# Escherichia coli yfiH, Purine nucleoside phosphorylase YfiH

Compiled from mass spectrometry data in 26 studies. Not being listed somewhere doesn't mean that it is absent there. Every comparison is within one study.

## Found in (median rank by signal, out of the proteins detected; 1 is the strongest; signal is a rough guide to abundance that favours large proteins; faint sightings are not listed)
  cultured cells (Escherichia coli with Escherichia virus T7) [rank 1000 of 2700 (1 study)]
  cultured cells [rank 960 of 2000 (22 studies, middle half 820 to 1100)]
  cultured cells (Escherichia coli with Escherichia phage hildybeyeler) [rank 1200 of 2400 (1 study)]
  biofilm [rank 1200 of 2400 (1 study)]

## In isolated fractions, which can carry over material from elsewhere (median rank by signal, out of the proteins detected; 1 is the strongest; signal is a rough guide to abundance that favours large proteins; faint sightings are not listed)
  cultured cells, insoluble fraction [rank 570 of 2200 (1 study)]
  cultured cells, soluble fraction [rank 600 of 2100 (1 study)]

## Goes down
  90 min outgrowth vs stationary phase (0 min), in Escherichia coli K-12 cells growing in LB: 8.1× (n=2)